**Mycobacterium tuberculosis eno (Enolase)**

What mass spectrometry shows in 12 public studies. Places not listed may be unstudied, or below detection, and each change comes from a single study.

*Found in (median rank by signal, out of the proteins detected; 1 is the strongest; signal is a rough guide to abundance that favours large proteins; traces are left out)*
- cultured cells | rank 80 of 2000 (11 studies, middle half 71 to 250)

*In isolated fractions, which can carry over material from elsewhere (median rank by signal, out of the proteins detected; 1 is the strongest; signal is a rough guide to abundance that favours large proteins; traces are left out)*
- cultured cells, culture medium | rank 76 of 760 (2 studies, 42 to 110)

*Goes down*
- culture filtrate of Mycobacterium tuberculosis clinical isolate S169 cultures; acid stress pH 4.5 vs pH 6.5: 13× (n=3)